5571006 (RNA helicase), Aedes aegypti [Q16XX4]

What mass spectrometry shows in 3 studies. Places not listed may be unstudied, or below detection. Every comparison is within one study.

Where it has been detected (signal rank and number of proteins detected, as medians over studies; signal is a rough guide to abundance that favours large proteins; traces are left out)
  testis (Aedes aegypti with Wolbachia pipientis)  #250 of 2400 (1 study)
  Aag-2 cells  #430 of 1400 (1 study)
  Aag-2 cells (Aedes aegypti with Chikungunya virus)  #500 of 1300 (1 study)
  midgut  #890 of 2900 (1 study)
  embryo (Aedes aegypti with Wolbachia pipientis)  #680 of 1000 (1 study)

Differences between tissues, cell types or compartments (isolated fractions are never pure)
  early embryo vs testis — Aedes aegypti — 4.4x lower (n=3)